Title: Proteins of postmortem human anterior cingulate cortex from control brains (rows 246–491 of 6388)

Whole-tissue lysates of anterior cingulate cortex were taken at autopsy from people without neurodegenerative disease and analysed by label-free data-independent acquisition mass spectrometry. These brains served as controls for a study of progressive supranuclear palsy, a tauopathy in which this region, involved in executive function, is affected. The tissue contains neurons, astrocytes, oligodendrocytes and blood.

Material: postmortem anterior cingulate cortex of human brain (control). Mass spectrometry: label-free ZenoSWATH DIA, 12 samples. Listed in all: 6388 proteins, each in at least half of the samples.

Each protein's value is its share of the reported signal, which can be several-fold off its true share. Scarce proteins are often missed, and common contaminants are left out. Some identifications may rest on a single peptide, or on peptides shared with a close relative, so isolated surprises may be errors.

  GATD3 — 810 ppm
  UBA1 — 800 ppm
  HPRT1 — 800 ppm
  CD81 — 800 ppm
  DPYSL3 — 800 ppm
  ATP5PB — 790 ppm
  GSTM3 — 790 ppm
  DLAT — 790 ppm
  RAB6B — 790 ppm
  H2BC12/H2BC12L/H2BC5/… — 780 ppm
  DLD — 780 ppm
  MAOB — 760 ppm
  NDUFS1 — 760 ppm
  ATP6V1H — 750 ppm
  BCAN — 750 ppm
  ATP1B2 — 750 ppm
  AK1 — 750 ppm
  SEPTIN2 — 750 ppm
  ARF5 — 750 ppm
  ECHS1 — 740 ppm
  UQCRFS1 — 740 ppm
  ATP2B2 — 740 ppm
  ADD1 — 740 ppm
  HSPB1 — 740 ppm
  YWHAQ — 740 ppm
  PACSIN1 — 730 ppm
  CAPZA2 — 730 ppm
  GDA — 730 ppm
  RHOB — 720 ppm
  EEF1A1/EEF1A1P5 — 720 ppm
  IGHG2 — 720 ppm
  PFKM — 710 ppm
  RALA — 710 ppm
  RAB1A — 710 ppm
  DNAJC5 — 710 ppm
  COL1A2 — 700 ppm
  CPNE6 — 700 ppm
  PHGDH — 700 ppm
  SLC25A11 — 700 ppm
  RAP2A — 700 ppm
  RAB5B — 700 ppm
  SIRT2 — 700 ppm
  PRRT2 — 700 ppm
  RAB7A — 700 ppm
  PDHA1 — 690 ppm
  XPNPEP3 — 690 ppm
  AP2A1 — 690 ppm
  HPCAL1 — 690 ppm
  PHYHIP — 690 ppm
  TMOD2 — 690 ppm
  SLC25A22 — 680 ppm
  FSCN1 — 680 ppm
  CLDN11 — 670 ppm
  HSPA5 — 670 ppm
  SNAP25 — 670 ppm
  ATP5MF — 660 ppm
  SUCLG1 — 660 ppm
  ABAT — 660 ppm
  MAL2 — 660 ppm
  PLEC — 660 ppm
  MAG — 660 ppm
  NCDN — 660 ppm
  HNRNPA2B1 — 650 ppm
  UQCRC2 — 650 ppm
  HAGH — 650 ppm
  ATP9A — 650 ppm
  DSTN — 650 ppm
  NDUFA4 — 650 ppm
  PFKP — 650 ppm
  NDUFB11 — 650 ppm
  ADH5 — 640 ppm
  ATP2B4 — 640 ppm
  CSRP1 — 640 ppm
  PHB2 — 640 ppm
  ARPC4 — 640 ppm
  ATP2B1 — 640 ppm
  ANK2 — 640 ppm
  TALDO1 — 630 ppm
  NRAS — 630 ppm
  MYO18A — 630 ppm
  CYB5R3 — 630 ppm
  SEPTIN8 — 630 ppm
  GNAI1 — 630 ppm
  CAP1 — 630 ppm
  NEGR1 — 630 ppm
  GSTP1 — 630 ppm
  VCP — 620 ppm
  C1QBP — 620 ppm
  SV2A — 620 ppm
  MAP1A — 610 ppm
  ACAT1 — 610 ppm
  HSPA12A — 610 ppm
  GSTO1 — 610 ppm
  REEP5 — 610 ppm
  TLN2 — 600 ppm
  SYNPR — 600 ppm
  OGDH — 600 ppm
  RAB2A — 600 ppm
  H1-4 — 600 ppm
  CNRIP1 — 600 ppm
  ATL1 — 600 ppm
  CA1 — 590 ppm
  ME3 — 590 ppm
  IMMT — 590 ppm
  NDUFA10 — 590 ppm
  HAPLN2 — 590 ppm
  SELENBP1 — 590 ppm
  NDRG4 — 590 ppm
  CADM3 — 590 ppm
  LSAMP — 590 ppm
  ACTN4 — 580 ppm
  ATP6AP1 — 580 ppm
  PFN2 — 580 ppm
  HBD — 570 ppm
  NNT — 570 ppm
  VPS35 — 570 ppm
  HINT1 — 560 ppm
  PPP2CB — 560 ppm
  HAPLN1 — 560 ppm
  SLC25A12 — 560 ppm
  NIPSNAP2 — 560 ppm
  ACTR1A — 560 ppm
  AKR1B1 — 550 ppm
  IDH3B — 550 ppm
  NCAN — 550 ppm
  RAB15 — 550 ppm
  CCT8 — 550 ppm
  PSAT1 — 550 ppm
  FH — 550 ppm
  MAPRE2 — 540 ppm
  ALDH7A1 — 540 ppm
  PGRMC2 — 530 ppm
  EPB41L1 — 530 ppm
  HADHB — 530 ppm
  SERPINA1 — 530 ppm
  CRYAB — 520 ppm
  CALM1/CALM2/CALM3 — 520 ppm
  PDXK — 520 ppm
  NDUFA9 — 520 ppm
  SFXN1 — 520 ppm
  TXN — 520 ppm
  ATP6V1C1 — 520 ppm
  NDUFV1 — 520 ppm
  DNM1L — 520 ppm
  MOBP — 510 ppm
  NPEPPS — 510 ppm
  NDUFS2 — 510 ppm
  PDXP — 510 ppm
  PFN1 — 510 ppm
  CLU — 510 ppm
  GDAP1 — 510 ppm
  CANX — 510 ppm
  RAB11B — 500 ppm
  WDR1 — 500 ppm
  PPP3R1 — 500 ppm
  CAND1 — 490 ppm
  SRI — 490 ppm
  NRCAM — 490 ppm
  ACTN1 — 490 ppm
  BSG — 490 ppm
  DYNC1H1 — 490 ppm
  RTN4 — 490 ppm
  LY6H — 490 ppm
  OMG — 490 ppm
  NAXE — 490 ppm
  PAK1 — 490 ppm
  MAP1LC3B2/MAP1LC3B — 480 ppm
  PALM — 480 ppm
  SLC3A2 — 480 ppm
  PGD — 480 ppm
  SEPTIN9 — 480 ppm
  GNAQ — 480 ppm
  NDUFA13 — 480 ppm
  VAT1 — 470 ppm
  CD59 — 470 ppm
  PRPH — 470 ppm
  FABP5 — 470 ppm
  PRKACB — 470 ppm
  MT-ATP6 — 470 ppm
  DLG4 — 470 ppm
  SCAMP5 — 470 ppm
  HNRNPK — 460 ppm
  DPYSL5 — 460 ppm
  PCBP2 — 460 ppm
  CYCS — 460 ppm
  MAOA — 460 ppm
  GPR37L1 — 460 ppm
  PGRMC1 — 460 ppm
  OTUB1 — 460 ppm
  PRKAR2B — 460 ppm
  SDHA — 450 ppm
  USP5 — 450 ppm
  OPCML — 450 ppm
  UQCRQ — 450 ppm
  EEF2 — 450 ppm
  SLC2A3 — 450 ppm
  MTCH2 — 450 ppm
  ARPC2 — 450 ppm
  NEFH — 450 ppm
  VAT1L — 440 ppm
  HNRNPDL — 440 ppm
  CORO1A — 440 ppm
  DDT — 440 ppm
  DCTN2 — 430 ppm
  SDHB — 430 ppm
  HNRNPU — 430 ppm
  GJA1 — 430 ppm
  EEF1G — 430 ppm
  TPM3 — 430 ppm
  RAB35 — 430 ppm
  ALDH9A1 — 430 ppm
  L1CAM — 430 ppm
  EPHX1 — 430 ppm
  SLC8A2 — 420 ppm
  APOD — 420 ppm
  LYNX1 — 420 ppm
  MAPK3 — 420 ppm
  NUTF2 — 420 ppm
  DPP6 — 420 ppm
  FARSB — 420 ppm
  ARL6IP5 — 420 ppm
  HACD3 — 410 ppm
  NDUFB3 — 410 ppm
  CAMK2G — 410 ppm
  TOMM70 — 410 ppm
  NAPG — 410 ppm
  TMEM30A — 410 ppm
  IGKC — 410 ppm
  PSD3 — 410 ppm
  ACOT13 — 410 ppm
  CCT4 — 410 ppm
  AHCYL2 — 410 ppm
  TPP1 — 400 ppm
  LAMTOR1 — 400 ppm
  PRKCB — 400 ppm
  CAPZB — 400 ppm
  PCBP1 — 400 ppm
  PGM1 — 400 ppm
  BCAP31 — 390 ppm
  PURA — 390 ppm
  CYFIP2 — 390 ppm
  ERP44 — 390 ppm
  IGLC2/IGLC3 — 390 ppm
  PDIA3 — 390 ppm
  EIF5A — 390 ppm
  TCP1 — 390 ppm